## EURL, Protein EURL homolog, Homo sapiens

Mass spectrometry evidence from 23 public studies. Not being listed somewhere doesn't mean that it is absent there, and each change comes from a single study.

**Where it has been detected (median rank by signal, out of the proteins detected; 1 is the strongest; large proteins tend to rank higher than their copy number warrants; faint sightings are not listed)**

OPM-2 cells [rank 4300 of 8100 (1 study)]
cultured cancer cells [rank 4500 of 8300 (1 study)]
urothelial cells [rank 4400 of 7500 (1 study)]
urothelial cells (Homo sapiens with BK polyomavirus) [rank 4600 of 7500 (1 study)]
LP-1 cells [rank 4800 of 8100 (1 study)]
HEK293T cells [rank 5000 of 7400 (2 studies, 4300 to 5700)]
induced pluripotent stem cells [rank 5200 of 8000 (2 studies, 5000 to 5400)]
1321N1 cells [rank 6300 of 11000 (1 study)]
HEK293 cells [rank 6800 of 11000 (1 study)]
MDA-MB-468 cells [rank 6900 of 11000 (1 study)]
SK-MEL-28 cells [rank 7300 of 11000 (1 study)]
iPSC-derived cardiomyocytes [rank 7600 of 11000 (1 study)]

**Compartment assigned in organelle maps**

cytosol [SGBS preadipocytes]

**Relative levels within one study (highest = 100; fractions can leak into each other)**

HCC1187 cells 100, HCC1954 cells 54, BT-549 cells 49, LCC2 cells 46, down to MCF7 cells 37
MDA-MB-157 cells 100, SUM149PT cells 71, HCC38 cells 65, HCC1143 cells 46, down to HCC1419 cells 30
HCC1599 cells 100, MDA-MB-468 cells 60, SUM185PE cells 46, BT-549 cells 44, down to MDA-MB-231 cells 27
MOLT-16 cells 100, LC4-1 cells 90, Kasumi-9 cells 60, P30-OHKUBO cells 53, down to HAL-01 cells 17

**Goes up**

primary B cells isolated from human peripheral blood and cultured | EBV infection (14 days) vs uninfected | 1.7× (n=3)
human fibroblast cells | Sendai virus (4 h) vs uninfected | 1.4× (n=2)
human fibroblast cells | Sendai virus (6 h) vs uninfected | 2.1× (n=2)
human fibroblast cells | Sendai virus (8 h) vs uninfected | 2.3× (n=2)
human HEK293T cells | MG132 vs DMSO in complete medium | 3× (n=4)
human HEK293T cells | MG132 vs DMSO in cysteine-free medium | 3.6× (n=4)
human HEK293T cells | MLN4924 vs DMSO in cysteine-free medium | 1.6× (n=4)
human HFFF-TERT telomerase-immortalised foreskin fibroblasts | MVA infection with cytosine arabinoside (18 h) vs mock-infected | 3.3× (n=2)
human HMC3 microglial cells | narciclasine (24 h) vs DMSO | 2.4× (n=3)
human IMR90 lung fibroblasts | 8 uM Bortezomib (4 h) vs untreated, proliferative cells | 1.6× (n=4)
formalin-fixed paraffin-embedded testis biopsies from men with azoospermia | Sertoli cell only syndrome vs obstructive azoospermia with normal spermatogenesis | 6.5× (n=9)

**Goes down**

H9 human embryonic stem cells differentiating into induced neurons by NGN2 induction | day 2 vs day 0 of neuronal differentiation | 1.8× (n=2)
H9 human embryonic stem cells differentiating into induced neurons by NGN2 induction | day 4 vs day 0 of neuronal differentiation | 1.5× (n=2)
H9 human embryonic stem cells differentiating into induced neurons by NGN2 induction | day 6 vs day 0 of neuronal differentiation | 1.7× (n=2)
H9 human embryonic stem cells differentiating into induced neurons by NGN2 induction | day 8 vs day 0 of neuronal differentiation | 2.2× (n=2); this study has 2 more such comparisons
human KOLF2.1J iPSCs differentiated into neurons in culture | day 3 of neuronal differentiation vs undifferentiated iPSCs | 1.7× (n=5)
human KOLF2.1J iPSCs differentiated into neurons in culture | day 14 of neuronal differentiation vs undifferentiated iPSCs | quantified only in day 0 (n=5)
human KOLF2.1J iPSCs differentiated into neurons in culture | day 21 of neuronal differentiation vs undifferentiated iPSCs | quantified only in day 0 (n=5)
human NCI-H660 cells | compound T (48 h) vs DMSO | quantified only in H660 DMSO (n=3)

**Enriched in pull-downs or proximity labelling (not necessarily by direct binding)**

streptavidin pull-downs from human cells with doxycycline-induced NRAS Q61R expression after 14 days of senescence induction | 673A-MA probe pull-down vs DMSO no-probe control | quantified only in 673A-MA probe (n=4)
APEX2 proximity-labelling streptavidin pull-downs from human U2OS Flp-In T-REx cells expressing mitochondria-anchored FRB-FIS1 | APEX2-ULK1 wild type vs APEX2 alone, both tethered to mitochondria | quantified only in ULK1 wild-type (n=3)